**Lipid droplet-associated hydrolase (Ldah), Mus musculus [Q8BVA5]**

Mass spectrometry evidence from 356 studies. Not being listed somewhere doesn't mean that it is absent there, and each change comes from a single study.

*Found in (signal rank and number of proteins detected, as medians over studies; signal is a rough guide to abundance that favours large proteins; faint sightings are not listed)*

* gonadal white adipocytes | #480 of 7600 (1 study)
* colon epithelium (Mus musculus with Citrobacter rodentium) | #880 of 6300 (1 study)
* intestinal epithelial cells | #1000 of 7300 (1 study)
* gonadal adipose tissue | #970 of 6400 (1 study)
* IMG microglial cells | #1100 of 7700 (2 studies, 790 to 1500)
* C2C12 cells | #1200 of 7200 (1 study)
* MIN6 cells | #1400 of 8300 (1 study)
* kidney tubules | #1200 of 6100 (2 studies, 1100 to 1300)
* small intestine | #1200 of 6000 (2 studies, 600 to 1900)
* LLC cells | #1200 of 5500 (1 study)
* tenocytes | #1300 of 6200 (1 study)
* brown adipose tissue | #1200 of 4700 (8 studies, middle half 990 to 1500)
* adipose tissue | #1500 of 6500 (1 study)
* pancreas | #1600 of 7400 (2 studies, 1400 to 1800)
* subcutaneous adipose tissue | #1500 of 6200 (2 studies, 1300 to 1700)
* dorsal root ganglion | #1800 of 8800 (2 studies)
* cardiomyocytes | #1500 of 5800 (2 studies, 1300 to 1700)
* hepatocytes | #1400 of 4900 (4 studies, 1100 to 2300)
* nucleus pulposus | #1300 of 4300 (1 study)
* N9 microglia | #1600 of 6300 (1 study)
* KPK cells | #1200 of 3700 (1 study)
* B16-F10 cells | #1800 of 7400 (1 study)
* KP-1 cells | #1300 of 3600 (1 study)
* epididymal white adipose tissue | #1600 of 5500 (4 studies, 1200 to 1800)
* subcutaneous white adipose tissue | #1700 of 6100 (3 studies, 940 to 1900)
* marginal zone B cells | #1600 of 4900 (1 study)
* splenic marginal zone B cells | #1600 of 4900 (1 study)
* B16 cells | #1700 of 5600 (1 study)
* E0771 cells | #1800 of 6000 (1 study)
* Hoxb8-derived macrophages | #1700 of 5100 (2 studies, 1600 to 1800)
* colon epithelial cells | #1800 of 5800 (4 studies, 1600 to 2100)
* gastric epithelial cells | #1600 of 4400 (1 study)
* blood basophils | #1500 of 3700 (1 study)
* visceral adipose tissue | #2000 of 6300 (2 studies, 1400 to 2600)
* cortex | #2100 of 6700 (1 study)
* peritoneal macrophages | #2100 of 6800 (1 study)
* liver-recruited macrophages | #1700 of 4600 (1 study)
* liver | #1900 of 5300 (65 studies, middle half 1500 to 2300)
* T cells | #2000 of 6100 (3 studies, 2000 to 3500)
* activated B cells | #2300 of 7800 (2 studies, 1900 to 2700)
* CD4+ T cells | #2200 of 7100 (7 studies, 2000 to 3500)
* peritoneal mast cells | #1800 of 4700 (1 study)
* glomerulus | #2100 of 6100 (3 studies, 1600 to 4800)
* fibroblasts | #2400 of 7900 (1 study)
* sciatic nerve | #2200 of 6700 (4 studies, 1800 to 3800)
* colon | #2400 of 7500 (5 studies, 1600 to 2800)
* cerebellum | #2400 of 6900 (3 studies, 2200 to 3700)
* NSC-34 cells | #2300 of 6300 (1 study)
* cultured microglia | #2400 of 7000 (1 study)
* thoracic aorta | #2500 of 7900 (1 study)
* large intestine | #2500 of 7300 (1 study)
* paw skin | #2400 of 6900 (2 studies, 1800 to 3000)
* Th17 cells | #2300 of 6000 (1 study)
* embryonic cerebral cortex | #2300 of 6200 (2 studies, 1800 to 2800)
* MEF cells | #2100 of 5100 (1 study)
* LM3 cells | #2200 of 5800 (1 study)
* splenic red pulp macrophages | #2400 of 6400 (1 study)
* microglia | #2300 of 6100 (8 studies, middle half 1900 to 2600)
* bone marrow-derived macrophages | #2400 of 6300 (6 studies, 1800 to 2500)
* peritoneal exudate cells | #2100 of 4700 (1 study)
* cortical neurons | #2500 of 6500 (4 studies, 2400 to 4700)
* jejunum | #2700 of 7600 (2 studies, 2400 to 2900)
* hepatoma cells | #2900 of 8600 (1 study)
* ML-1 cells | #2600 of 7000 (1 study)
* γδT17 cells | #2500 of 6100 (1 study)
* forebrain | #2800 of 7600 (1 study)
* spleen | #2900 of 8100 (7 studies, 1500 to 4200)
* primary neurons | #3000 of 9200 (1 study)
* BV-2 cells | #2500 of 6100 (4 studies, 1600 to 3500)
* cancer-associated fibroblasts | #2400 of 5500 (1 study)
* right ventricle | #2300 of 4900 (3 studies, 1500 to 3200)
* heart | #2200 of 4800 (16 studies, middle half 1800 to 2800)
* embryo head | #2800 of 7400 (1 study)
* cortical astrocytes | #2700 of 6500 (1 study)
* aorta | #2300 of 4800 (1 study)
* midbrain | #2400 of 5100 (1 study)
* spinal cord stem cell cultures | #2400 of 4900 (1 study)
* stomach | #3000 of 7700 (3 studies, 2500 to 4000)
* left ventricle | #2400 of 4900 (4 studies, 1600 to 3400)
* spinal cord macrophages | #3100 of 8400 (1 study)
* small intestine epithelium | #2400 of 4900 (1 study)
* ileum | #2600 of 6100 (1 study)
* right atrium | #2500 of 5500 (2 studies, 1800 to 3200)
* left atrium | #2500 of 5300 (2 studies, 1800 to 3100)
* hippocampal neurons | #2900 of 7300 (2 studies)
* soleus muscle | #2400 of 5000 (3 studies, 2100 to 2600)
* spleen B cells | #2700 of 5900 (2 studies, 2400 to 3000)
* brain endothelial cells | #2700 of 5800 (2 studies, 2300 to 3100)
* natural killer cells | #2400 of 4600 (2 studies)
* pancreatic cancer organoids | #2500 of 5100 (1 study)
* MutuDC cells | #2900 of 6400 (1 study)
* kidney | #2900 of 6700 (11 studies, middle half 2600 to 3500)
* Paneth cells (Mus musculus with Salmonella enterica) | #2400 of 4600 (1 study)
* cortical GFP-negative cells | #2500 of 4700 (1 study)
* cortico-hippocampal neurons | #2300 of 4000 (1 study)
* lung | #3200 of 7900 (7 studies, 2200 to 3900)
* podocytes | #3100 of 7400 (1 study)
* thymus | #3300 of 7900 (2 studies, 2900 to 3700)
* preosteoclasts | #2800 of 5600 (1 study)
* bone marrow-derived dendritic cells | #2100 of 3200 (1 study)
* bone marrow | #3200 of 7600 (2 studies, 1900 to 4600)
* tendon | #2200 of 3600 (1 study)
* alveolar macrophages | #2400 of 4000 (1 study)
* primary myoblasts | #2900 of 6000 (1 study)
* hematopoietic progenitor cells | #3000 of 6600 (1 study)
* CD8+ T cells | #3100 of 6800 (9 studies, middle half 2700 to 3400)
* Th2 cells | #3200 of 7200 (2 studies, 3000 to 3400)
* pancreatic islets | #3500 of 8400 (3 studies, 3100 to 3800)
* blood progenitor cells | #3400 of 8300 (1 study)
* embryonic stem cells | #3100 of 6800 (7 studies, 2800 to 4700)
* Paneth cells | #2600 of 4600 (1 study)
* lens | #2100 of 3200 (1 study)
* primary hepatocytes | #2700 of 4900 (2 studies, 2300 to 3100)
* immortalized macrophages | #2700 of 4900 (1 study)
* B cells | #3000 of 6000 (3 studies, 1400 to 3300)
* mast cells | #3100 of 6600 (1 study)
* cecum | #2500 of 4200 (1 study)
* pancreatic cancer cells | #3200 of 7100 (1 study)
* osteoclasts | #2300 of 3500 (1 study)
* proximal colon | #3000 of 5900 (1 study)
* hippocampus | #3200 of 6700 (8 studies, middle half 2700 to 3800)
* distal colon | #3000 of 6000 (1 study)
* NIH-3T3 cells | #3300 of 6800 (2 studies, 3000 to 3600)
* lung neutrophils | #2600 of 4200 (1 study)
* BMA3.1A7 cells | #3000 of 5500 (1 study)
* astrocytes | #3300 of 6800 (2 studies, 2300 to 4400)
* retinal progenitor cells | #2800 of 4700 (1 study)
* J774A.1 cells | #3100 of 5900 (1 study)
* striatum | #3100 of 5700 (3 studies, 2500 to 3600)
* embryonic fibroblasts | #3300 of 6500 (14 studies, middle half 3000 to 4000)
* calvarial osteoblasts | #2900 of 4800 (1 study)
* lymph node T cells | #3500 of 7000 (1 study)
* small cell lung cancer cells | #3200 of 5700 (1 study)
* immortalized bone marrow-derived macrophages | #3200 of 5700 (2 studies, 3200 to 3300)
* cortical cultures | #2800 of 4200 (1 study)
* lung fibroblasts | #3600 of 7100 (1 study)
* thalamus | #4000 of 8800 (1 study)
* bone marrow pro/pre-B cells | #2800 of 4200 (1 study)
* CLU177 cells | #2800 of 4100 (1 study)
* muscle stem cells | #3300 of 5800 (2 studies)
* cardiac outflow tract | #3400 of 6200 (1 study)
* bEnd.3 cells | #3200 of 5600 (1 study)
* brain | #3600 of 6900 (17 studies, middle half 3400 to 3800)
* spinal cord neural stem cells | #3200 of 5400 (1 study)
* intestine | #3900 of 7800 (2 studies, 2500 to 5300)
* Hoxb8 progenitor cells | #3100 of 4800 (1 study)
* liver sinusoidal endothelial cells | #3600 of 6500 (1 study)
* head | #3400 of 5800 (1 study)
* heart left ventricle | #3100 of 4700 (2 studies, 2900 to 3200)
* kidney glomerulus | #4200 of 8800 (1 study)
* cultured hippocampal neurons | #3000 of 4400 (1 study)
* Neuro-2a cells | #3900 of 7200 (2 studies, 3800 to 3900)
* skin fibroblasts | #3400 of 5400 (1 study)
* colon (Mus musculus with Citrobacter rodentium) | #3200 of 4700 (1 study)
* testis | #4400 of 8600 (3 studies, 4000 to 6900)
* activated splenocytes | #3400 of 5000 (1 study)
* cytotoxic T cells | #3900 of 6600 (5 studies, 2900 to 4200)
* Hepa 1-6 cells | #4200 of 7800 (1 study)
* Ba/F3 cells | #3500 of 5300 (2 studies, 3300 to 3800)
* lung adenocarcinoma cells | #3600 of 5500 (1 study)
* gastruloids | #3600 of 5500 (1 study)
* glomeruli | #4800 of 9700 (1 study)
* cerebral cortex | #4100 of 7000 (3 studies, 3800 to 5600)
* somites | #4300 of 7500 (1 study)
* embryo | #3800 of 5700 (1 study)
* RAW264.7 cells | #4100 of 6200 (1 study)
* anterior presomitic mesoderm | #4500 of 7500 (1 study)
* AML cells | #3900 of 5600 (1 study)
* blood myeloid cells | #4000 of 6000 (1 study)
* diaphragm | #4100 of 6100 (1 study)
* ovary | #4500 of 6900 (2 studies, 3800 to 5100)
* hypothalamus | #4700 of 7100 (3 studies, 4300 to 4700)
* posterior presomitic mesoderm | #4800 of 7400 (1 study)
* retina | #5100 of 7300 (1 study)
* mammary xenograft tumor (Homo sapiens with Mus musculus) | #5600 of 8300 (1 study)

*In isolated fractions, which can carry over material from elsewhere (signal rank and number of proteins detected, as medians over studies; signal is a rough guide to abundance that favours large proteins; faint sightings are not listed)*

* brain, extracellular vesicles | #410 of 3700 (1 study)
* heart, mitochondria | #700 of 3000 (1 study)
* brain microvessels, microvascular fragments | #1300 of 9100 (1 study)
* small intestinal epithelial cells, membranes | #1200 of 6400 (1 study)
* C2C12 cells, cytoplasm | #1300 of 6900 (1 study)
* gonadal white adipocytes, culture medium | #1400 of 6900 (1 study)
* heart left ventricle, soluble fraction | #1100 of 3800 (1 study)
* bone marrow, membranes | #1800 of 8500 (1 study)
* mesothelial cells, membranes | #1700 of 6000 (1 study)
* liver, cytoplasm | #1800 of 6600 (1 study)

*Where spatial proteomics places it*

* endoplasmic reticulum and golgi apparatus | E14TG2a cells

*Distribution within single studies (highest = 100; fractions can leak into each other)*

* liver 100, brain 39, kidney 32
* liver 100, kidney 48, brain 43
* gonadal adipose tissue 100, subcutaneous white adipose tissue 97, liver 55, spleen 49, down to lung 26
* paw skin 100, dorsal root ganglion 99, dorsal spinal cord 88, sciatic nerve 33
* fractions of 4T1 cells: blebbisomes 100, large extracellular vesicles 45, motile vesicles 41, 2800 g pellet 36, down to small extracellular vesicles 13

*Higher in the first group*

* wild-type C. rodentium-attached cells (6 dpi) vs uninfected — EpCAM+ colonic epithelial cells sorted from distal colon of C57BL/6 mice — 1.7x (n=3)
* CRM12 C. rodentium-attached cells (6 dpi) vs uninfected — EpCAM+ colonic epithelial cells sorted from distal colon of C57BL/6 mice — 1.7x (n=3)
* CYLD-deficient vs wild-type, day 3 of reprogramming — mouse embryonic fibroblasts and early iPSC colonies during reprogramming with Yamanaka factors — 1.7x (n=3)
* wild-type Citrobacter rodentium infection vs uninfected — intestinal epithelial cells isolated from the colon of mice — 1.9x (n=2)
* young plasma sEV injection vs PBS injection — kidney of 21-month-old male C57BL/6J mice — 1.4x (n=4)
* osmotic stress (sucrose 450 mosm/L, 24 h) vs control medium, both Bpgm knockdown — mouse embryonic fibroblast (MEF) cells — 1.6x (n=5)
* beta-cell Vps41 knockout vs floxed control — pancreatic islets of female mice — 2.4x (n=3)
* voluntary wheel running vs sedentary, female mice at ZT16 — quadriceps muscle of young mice — 1.6x (n=3)
* zygotene vs leptotene spermatocytes — sorted male germ cells from mouse testis — 2.2x (n=3)

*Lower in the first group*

* anti-CD40 + IL-4 (40 h) vs naive — B cells purified from lymph nodes of adult C57BL/6 mice — 1.8x (n=3)
* anti-IgM + anti-CD40 + IL-4 (40 h) vs naive — B cells purified from lymph nodes of adult C57BL/6 mice — 1.6x (n=3)
* anti-IgM + IL-4 (40 h) vs naive — B cells purified from lymph nodes of adult C57BL/6 mice — 1.6x (n=3)
* Emc3 knockout vs floxed control — brown adipose tissue of mice — 2x (n=3)
* Igf2 GGCT motif deletion vs wild type — C2C12 mouse myoblast cell lysates — 1.9x
* 8 weeks high-fat diet vs 8 weeks regular chow — epididymal visceral white adipose tissue of mice — quantified only in chow 8 wk (n=5)
* RDEB vs wild type, 3-4 weeks old — forepaws of mice — quantified only in WT 4 wk (n=3)
* medium from Atg7 knockout adipocytes vs medium from wild type adipocytes, both on high-fat diet — medium conditioned for 24 h by gonadal white adipose tissue adipocytes from high-fat-diet-fed mice — 1.6x (n=4)
* hepatocyte Tsc1 knockout with RagA GTP vs wild type — livers of adult female mice after 24 h fasting — 1.6x (n=4)
* tirapazamine-resistant subline (kept in 5 µM tirapazamine) vs parental line — mouse MH22a hepatoma cells — 1.3x (n=3)
* 14-week-old vs 4-week-old females — sciatic nerve of C57BL/6J mice — 1.7x (n=3)
* imiquimod with vehicle gel vs vehicle gel only — back skin of adult mice — 2.6x (n=6)

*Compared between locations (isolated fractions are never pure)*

* MoVes vs small EVs — extracellular vesicles from mouse 4T1 breast cancer cells — 3.5x higher (n=3)
* BFP-positive vs reporter-negative cells — FACS-sorted cells from mouse embryonic stem cell-derived gastruloids — 2.7x lower (n=3)
* kidney vs liver, ZT4 — Mus musculus nuclear extract — 2.8x lower (n=3)
* kidney vs liver, ZT7 — Mus musculus nuclear extract — 3.7x lower (n=3)
* liver vs brain — Mus musculus — 2.6x higher (n=2)
* liver vs brain — Mus musculus — 2.3x higher (n=2)
* lung vs liver, ZT7 — Mus musculus nuclear extract — 2x lower (n=3)
* nucleus vs whole cell input — mouse neural stem cells — 1.8x lower (n=4)
* sorted mast cells vs total peritoneal exudate cells — Mus musculus — 1.5x higher (n=6)